MT1L (Metallothionein-1L), Homo sapiens [Q93083]

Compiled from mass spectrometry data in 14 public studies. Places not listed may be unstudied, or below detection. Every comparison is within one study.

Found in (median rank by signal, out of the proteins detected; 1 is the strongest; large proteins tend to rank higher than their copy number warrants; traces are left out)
* K029A cells | rank 1400 of 6300 (1 study)
* renal proximal tubular epithelial cells (Homo sapiens with BK polyomavirus) | rank 2700 of 7500 (1 study)
* renal proximal tubular epithelial cells | rank 2800 of 7500 (1 study)
* fibroblasts | rank 3700 of 6800 (1 study)
* HaCaT cells (Homo sapiens with Human alphaherpesvirus 1) | rank 3500 of 5800 (1 study)
* HaCaT cells | rank 3600 of 5800 (1 study)
* HMC3 cells | rank 4500 of 8200 (1 study)
* hTERT RPE-1 cells | rank 5000 of 7800 (2 studies, 4800 to 5200)
* MDA-MB-231 cells | rank 5100 of 7700 (1 study)
* ARPE-19 cells | rank 5500 of 8300 (1 study)

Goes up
* human induced pluripotent stem cells differentiated into keratinocytes in culture; day 17 of differentiation vs day 0: quantified only in Day 17 (n=5)
* human induced pluripotent stem cells differentiated into keratinocytes in culture; passage 0 vs day 17 of differentiation: 1.6x (n=5)
* human JMSU1 bladder cancer cells; erdafitinib-resistant vs parental: 2.2x (n=3)
* human U937 promonocytic cells; DON plus prostratin vs untreated: 1.7x (n=3)

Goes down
* human ASC/TERT1 adipose-derived mesenchymal stem cells carrying a control shRNA vector; osteogenic induction for 14 days vs growth medium (day 0), control shRNA cells: 5.5x (n=3)
* cultured human cells; FBL knockdown vs scrambled control, 96 h: 2.2x (n=3)